**Danio rerio ndrg3b – N-myc downstream regulated family member 3b**

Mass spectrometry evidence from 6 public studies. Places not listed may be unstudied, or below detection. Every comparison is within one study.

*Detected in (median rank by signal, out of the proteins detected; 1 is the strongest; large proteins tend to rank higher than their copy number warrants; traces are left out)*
* telencephalon | #390 of 700 (1 study)
* ventricle | #2200 of 5000 (1 study)
* atrium | #2300 of 5300 (1 study)
* embryo | #2400 of 5700 (2 studies, 1900 to 3000)
* PAC2 cells | #3700 of 6400 (1 study)
* larval trunk | #4200 of 6800 (1 study)